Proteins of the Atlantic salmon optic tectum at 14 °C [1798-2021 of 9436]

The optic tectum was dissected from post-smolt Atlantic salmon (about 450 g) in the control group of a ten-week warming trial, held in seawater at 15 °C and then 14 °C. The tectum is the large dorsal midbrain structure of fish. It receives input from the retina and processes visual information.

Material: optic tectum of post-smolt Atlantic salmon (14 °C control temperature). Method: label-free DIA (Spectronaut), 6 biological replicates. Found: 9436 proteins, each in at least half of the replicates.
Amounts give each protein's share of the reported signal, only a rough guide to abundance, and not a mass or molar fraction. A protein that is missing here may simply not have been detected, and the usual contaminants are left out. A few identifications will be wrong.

* LOC106575574 (Calcipressin-1-like isoform X1)	52 ppm
* PPIH (Peptidyl-prolyl cis-trans isomerase)	52 ppm
* blmh (Bleomycin hydrolase)	52 ppm
* arhgef1 (Rho guanine nucleotide exchange factor 1 isoform X1)	52 ppm
* LOC106610660 (Ribosomal protein S6 kinase)	52 ppm
* LOC106612540 (Alpha-2-macroglobulin-like isoform X1)	52 ppm
* LOC106604227 (Glucosamine-6-phosphate isomerase)	52 ppm
* rpl9 (60S ribosomal protein L9)	52 ppm
* LOC106564141 (Protein tweety homolog)	52 ppm
* LOC106585069 (Prisilkin-39-like)	52 ppm
* RAB10 (Ras-related protein Rab-10)	52 ppm
* LOC106564260 (cAMP-dependent protein kinase)	52 ppm
* LOC106562701 (Acidic leucine-rich nuclear phosphoprotein 32 family member)	52 ppm
* LOC106609944 (Oxysterol-binding protein)	52 ppm
* sdr39u1 (Epimerase family protein SDR39U1)	52 ppm
* LOC106589443 (Guanine nucleotide-binding protein subunit alpha-13-like)	52 ppm
* LOC106563217 (Protein KIAA1045 homolog isoform X1)	52 ppm
* LOC106564335 (4-hydroxy-2-oxoglutarate aldolase, mitochondrial-like)	52 ppm
* LOC106599287 (Biliverdin reductase A-like)	52 ppm
* NB5R1 (NADH-cytochrome b5 reductase)	52 ppm
* rufy2 (RUN and FYVE domain-containing protein 2 isoform X1)	52 ppm
* VATD (V-type proton ATPase subunit D)	52 ppm
* mare1 (Microtubule-associated protein RP/EB family member 1 isoform X1)	52 ppm
* RS11 (40S ribosomal protein S11)	52 ppm
* LOC106565677 (Methylosome protein 50-like)	52 ppm
* LOC106593034 (STIP1 homology and U box-containing protein 1-like)	52 ppm
* LOC106602526 (Choline transporter-like protein)	52 ppm
* LOC106593403 (Contactin-1-like)	52 ppm
* LOC106587244 (Tight junction protein ZO-1-like isoform X1)	52 ppm
* LOC106579667 (Microtubule-associated protein)	52 ppm
* LOC106579925 (Cationic amino acid transporter 4-like)	51 ppm
* LOC106560437 (alcohol dehydrogenase (NADP(+)))	51 ppm
* LOC106608640 (Rap1 GTPase-GDP dissociation stimulator 1-like isoform X1)	51 ppm
* LOC106565051 (Cytochrome c1, heme protein, mitochondrial-like)	51 ppm
* LOC106586326 (Dynein light intermediate chain)	51 ppm
* P5CS (Delta-1-pyrroline-5-carboxylate synthase)	51 ppm
* LOC106582898 (Protein NDRG3-like isoform X1)	51 ppm
* LOC106562123 (CUGBP Elav-like family member 3-B isoform X1)	51 ppm
* LOC106572544 (C4b-binding protein alpha chain-like isoform X1)	51 ppm
* LOC106571633 (3'(2'),5'-bisphosphate nucleotidase 1-like)	51 ppm
* LOC106613775 (Dual specificity mitogen-activated protein kinase kinase 2)	51 ppm
* LOC106580848 (Sodium/calcium exchanger 2-like)	51 ppm
* zc2hc1a (Zinc finger C2HC domain-containing protein 1A isoform X1)	51 ppm
* ACBD7 (Acyl-CoA-binding domain-containing protein 7)	51 ppm
* LOC106575599 (Tensin-like)	51 ppm
* LOC106576966 (calcium/calmodulin-dependent protein kinase)	51 ppm
* RUXE (Small nuclear ribonucleoprotein E)	51 ppm
* PLAP (Phospholipase A-2-activating protein)	51 ppm
* LOC106574141 (NADH dehydrogenase [ubiquinone] 1 beta subcomplex subunit 5, mitochondrial)	51 ppm
* LOC106594878 (Guanine nucleotide-binding protein subunit alpha-13-like)	51 ppm
* LOC106560579 (Retinal rod rhodopsin-sensitive cGMP 3',5'-cyclic phosphodiesterase subunit delta)	51 ppm
* RL7 (60S ribosomal protein L7)	51 ppm
* LOC106579465 (Pyruvate dehydrogenase E1 component subunit alpha)	51 ppm
* PP2AA (Serine/threonine-protein phosphatase)	50 ppm
* LOC106580620 (Succinyl-CoA:3-ketoacid-coenzyme A transferase)	50 ppm
* LOC106589763 (Aspartate aminotransferase)	50 ppm
* LOC106567994 (Dehydrogenase/reductase SDR family member 11)	50 ppm
* LOC106562493 (Microtubule-associated protein 1A-like)	50 ppm
* CRYL1 (Lambda-crystallin)	50 ppm
* LOC106582678 (Vesicular inhibitory amino acid transporter-like)	50 ppm
* LOC106579407 (Uncharacterized protein si:ch211-180a12.2 isoform X1)	50 ppm
* LOC106570531 (Transformer-2 protein homolog alpha-like)	50 ppm
* LOC106573085 (Contactin-1a-like)	50 ppm
* LOC106566479 (Protein NDRG3-like isoform X1)	50 ppm
* LOC106583415 (Neuroendocrine convertase 1)	50 ppm
* RAB3B (Ras-related protein Rab-3)	50 ppm
* ANXA1 (Annexin)	50 ppm
* LOC106584530 (AFG3-like protein 1)	50 ppm
* UAP56 (RNA helicase)	50 ppm
* VIGLN (Vigilin)	50 ppm
* SPRE (Sepiapterin reductase)	50 ppm
* LOC106589661 (PiggyBac transposable element-derived protein 5-like)	50 ppm
* LOC106572041 (Nudix hydrolase 20, chloroplastic-like)	50 ppm
* LOC106575301 (Sodium channel protein)	50 ppm
* LOC106603207 (Neuroligin-2-like isoform X1)	49 ppm
* PEA15 (Astrocytic phosphoprotein PEA-15)	49 ppm
* LOC106565229 (Keratin, type I cytoskeletal 18-like)	49 ppm
* LOC106605492 (Glutamate receptor)	49 ppm
* LOC106579649 (Band 4.1-like protein 3 isoform X1)	49 ppm
* psmd6 (26S proteasome non-ATPase regulatory subunit 6)	49 ppm
* LOC106578264 (3-phosphoinositide-dependent protein kinase 1)	49 ppm
* LOC106587750 (Tumor suppressor p53-binding protein 1-like)	49 ppm
* hnrh1 (Heterogeneous nuclear ribonucleoprotein H isoform X1)	49 ppm
* LOC106603351 (Ras-related protein Rab-6A-like isoform X1)	49 ppm
* kiaa0513 (Uncharacterized protein KIAA0513 homolog isoform X1)	49 ppm
* LOC106562762 (GTPase-activating Rap/Ran-GAP domain-like protein 3 isoform X1)	49 ppm
* mapre2 (Microtubule-associated protein RP/EB family member 2 isoform X1)	49 ppm
* RL4A (60S ribosomal protein L4-A)	49 ppm
* LOC106605942 (Uncharacterized protein)	49 ppm
* LOC106594751 (asparaginase)	49 ppm
* nebl (Nebulette)	49 ppm
* stxbp5l (Syntaxin-binding protein 5-like isoform X1)	49 ppm
* LOC106587471 (Tetraspanin)	49 ppm
* LOC106602545 (Oxysterol-binding protein)	49 ppm
* GFPT1 (glutamine--fructose-6-phosphate transaminase (isomerizing))	49 ppm
* LOC106612871 (Tripartite motif-containing protein 3-like isoform X1)	49 ppm
* LOC106609216 (Single-stranded DNA-binding protein, mitochondrial-like)	49 ppm
* LOC106613685 (Calreticulin)	49 ppm
* PSA6 (Proteasome subunit alpha type)	49 ppm
* tmco1 (Calcium load-activated calcium channel)	49 ppm
* mtif2 (Translation initiation factor IF-2, mitochondrial)	49 ppm
* LOC106604635 (Choline transporter-like protein)	49 ppm
* LOC106612894 (Neurobeachin-like isoform X1)	49 ppm
* AIBP (Apolipoprotein A-I-binding protein)	49 ppm
* LOC106582463 (Interferon-inducible double-stranded RNA-dependent protein kinase activator A homolog)	49 ppm
* LOC106583923 (U1 small nuclear ribonucleoprotein 70 kDa)	49 ppm
* LOC106587288 (Cadherin-11-like)	48 ppm
* LOC106581034 (Protein unc-119 homolog A-like)	48 ppm
* PROSC (Pyridoxal phosphate homeostasis protein)	48 ppm
* LOC106565440 (Plasticin-like)	48 ppm
* RL13A (60S ribosomal protein L13a)	48 ppm
* pi4ka (1-phosphatidylinositol 4-kinase)	48 ppm
* LOC106588338 (Proteasome subunit beta)	48 ppm
* LOC106577556 (Eukaryotic translation initiation factor 5A)	48 ppm
* LOC106606436 (Pyrroline-5-carboxylate reductase)	48 ppm
* ILEU (Leukocyte elastase inhibitor)	48 ppm
* lrrc47 (Leucine-rich repeat-containing protein 47)	48 ppm
* LOC106613017 (Isobutyryl-CoA dehydrogenase, mitochondrial-like)	48 ppm
* LOC106563529 (Vesicular glutamate transporter 2.1-like)	48 ppm
* LOC106613551 (Cytochrome b-c1 complex subunit 6, mitochondrial-like isoform X1)	48 ppm
* LOC106609839 (Ras-related protein Rab-21)	48 ppm
* LOC106582679 (RNA helicase)	48 ppm
* QIL1 (MICOS complex subunit MIC13)	48 ppm
* LOC106611560 (Glutamate receptor)	48 ppm
* LOC106585059 (Clathrin heavy chain)	48 ppm
* HPBP1 (Hsp70-binding protein 1)	48 ppm
* LOC106574046 (Myosin-10-like)	48 ppm
* ptbp2 (Polypyrimidine tract-binding protein 2 isoform X1)	48 ppm
* LOC106561063 (Switch-associated protein 70-like isoform X1)	48 ppm
* LOC106596990 (ubiquitinyl hydrolase 1)	48 ppm
* LOC106570010 (Adaptin ear-binding coat-associated protein 1-like)	48 ppm
* ppid (Peptidyl-prolyl cis-trans isomerase D-like)	48 ppm
* LOC106589402 (Neurexin-1a-like isoform X1)	48 ppm
* PLPP (Pyridoxal phosphate phosphatase)	48 ppm
* LOC106587580 (Alpha-ketoglutarate-dependent dioxygenase FTO-like)	47 ppm
* LOC106572885 (Ethylmalonyl-CoA decarboxylase-like)	47 ppm
* fdxr (NADPH:adrenodoxin oxidoreductase, mitochondrial)	47 ppm
* clybl (Citrate lyase subunit beta-like protein, mitochondrial)	47 ppm
* cata (Catalase)	47 ppm
* ELOB (Transcription elongation factor B polypeptide 2)	47 ppm
* LOC106571395 (Cation-independent mannose-6-phosphate receptor-like isoform X1)	47 ppm
* RL24 (60S ribosomal protein L24)	47 ppm
* PECR (Peroxisomal trans-2-enoyl-CoA reductase)	47 ppm
* ak5 (Adenylate kinase isoenzyme 5)	47 ppm
* LOC106607754 (Protein LEG1 homolog)	47 ppm
* RL5 (60S ribosomal protein L5)	47 ppm
* LOC106566329 (Synaptophysin-like)	47 ppm
* LOC106570209 (Lanosterol 14-alpha demethylase-like)	47 ppm
* H1 (Histone H1)	47 ppm
* LOC106593976 (Leucine-rich repeat extensin-like protein 1)	47 ppm
* rpl21 (60S ribosomal protein L21)	47 ppm
* LOC106611454 (Atlastin-1-like isoform X1)	47 ppm
* LOC106565729 (Neural cell adhesion molecule L1-like protein isoform X1)	47 ppm
* casp3 (Caspase 3B)	47 ppm
* LOC106603279 (Unconventional myosin-XVIIIa-like isoform X1)	47 ppm
* LOC106586718 (Importin subunit alpha)	47 ppm
* LOC106591829 (Gamma-aminobutyric acid receptor subunit beta-2-like isoform X1)	47 ppm
* LOC106579049 (Uncharacterized protein LOC106579049)	47 ppm
* lss (Terpene cyclase/mutase family member)	47 ppm
* LOC106583210 (RuvB-like helicase)	47 ppm
* LOC106601502 (Growth arrest-specific protein 7-like isoform X1)	47 ppm
* LOC106604595 (Nucleophosmin)	47 ppm
* LOC106584339 (Retinal Mueller cells isomerohydrolase isoform X1)	47 ppm
* nme1 (Nucleoside diphosphate kinase)	47 ppm
* cssa12h12orf10 (UPF0160 protein MYG1, mitochondrial)	47 ppm
* LOC106584549 (protein-tyrosine-phosphatase)	47 ppm
* LOC106563448 (Spectrin beta chain)	47 ppm
* LOC106605470 (Calbindin)	46 ppm
* LOC106607244 (Phosphoinositide phospholipase C)	46 ppm
* LOC106571580 (ADP-ribosylation factor 6)	46 ppm
* wdr17 (WD repeat-containing protein 17 isoform X1)	46 ppm
* pgrmc2 (Membrane-associated progesterone receptor component 2)	46 ppm
* gps1 (COP9 signalosome complex subunit 1 isoform X1)	46 ppm
* LOC106564860 (Heterogeneous nuclear ribonucleoprotein Q isoform X1)	46 ppm
* LOC106585590 (Long-chain-fatty-acid--CoA ligase)	46 ppm
* LOC106588686 (PHD finger protein 14-like isoform X1)	46 ppm, detected in 5 of 6
* eps15l1 (Epidermal growth factor receptor substrate 15-like 1 isoform X1)	46 ppm
* ASSY (Argininosuccinate synthase)	46 ppm
* EIF3G (Eukaryotic translation initiation factor 3 subunit G)	46 ppm
* LOC106604539 (Prominin-1-A-like isoform X1)	46 ppm
* LOC106584401 (AP-3 complex subunit delta-1-like isoform X1)	46 ppm
* TMM33 (Transmembrane protein 33)	46 ppm
* LOC106604709 (Atlastin-3-like)	46 ppm
* LOC106589392 (ATPase family AAA domain-containing protein 1-B)	46 ppm
* LOC106560432 (Protein mago nashi homolog)	46 ppm
* rpl38 (60S ribosomal protein L38)	46 ppm
* crat (Carnitine O-acetyltransferase)	46 ppm
* LOC106576826 (Nucleolysin TIAR-like isoform X1)	46 ppm
* LOC106573423 (DnaJ homolog subfamily A member 2-like)	46 ppm
* LOC106580415 (Synaptic vesicle glycoprotein 2C-like isoform X1)	46 ppm
* LOC106613338 (Serine/threonine-protein phosphatase)	46 ppm
* SCO1 (Protein SCO1 homolog, mitochondrial-like)	46 ppm
* LOC106598722 (Protein phosphatase 1A isoform X1)	46 ppm
* rps8 (40S ribosomal protein S8)	45 ppm
* LOC106603708 (DNA-(apurinic or apyrimidinic site) lyase)	45 ppm
* LOC106592928 (Protein tweety homolog)	45 ppm
* SFRS2 (Serine/arginine-rich splicing factor 2 isoform X1)	45 ppm
* LOC106609157 (Choline O-acetyltransferase-like)	45 ppm
* LOC106604399 (Transcriptional activator protein Pur-alpha-like)	45 ppm
* LOC106602691 (Double C2-like domain-containing protein beta)	45 ppm
* LOC106608973 (FACT complex subunit)	45 ppm
* clptm1 (Cleft lip and palate transmembrane protein 1)	45 ppm
* LOC106572011 (Dolichyl-diphosphooligosaccharide--protein glycosyltransferase 48 kDa subunit)	45 ppm
* EIF2A (Eukaryotic translation initiation factor 2A)	45 ppm
* LOC106560550 (Complement factor H-like)	45 ppm
* ATP5J (ATP synthase-coupling factor 6, mitochondrial)	45 ppm
* postn (periostin)	45 ppm
* LOC106603861 (BTB/POZ domain-containing protein KCTD16-like)	45 ppm
* LOC106570802 (Calcium/calmodulin-dependent protein kinase type II subunit beta-like isoform X1)	45 ppm
* SFRS9 (Splicing factor, arginine/serine-rich 9)	45 ppm
* yars (Tyrosine--tRNA ligase)	45 ppm
* LOC106573007 (3-beta-hydroxysteroid-Delta(8), Delta(7)-isomerase-like)	45 ppm
* CATD (Cathepsin D)	45 ppm
* LOC106582140 (Septin)	45 ppm
* LOC106563207 (Guanine nucleotide-binding protein G(Z) subunit alpha)	45 ppm
* LOC106568934 (Retinol-binding protein 1-like isoform X2)	45 ppm
* LOC106580622 (Uncharacterized protein LOC106580622)	45 ppm
* LOC106561857 (Annexin)	45 ppm
* LOC100286499 (Intersectin-1 isoform X1)	45 ppm
* HNRPC (Heterogeneous nuclear ribonucleoprotein C-like isoform X1)	45 ppm
* lmnb1 (Lamin-B1)	45 ppm
* DHPR (Dihydropteridine reductase)	45 ppm
* LOC106585705 (26S proteasome non-ATPase regulatory subunit 12-like)	45 ppm
* LOC106603049 (Matrin-3-like)	45 ppm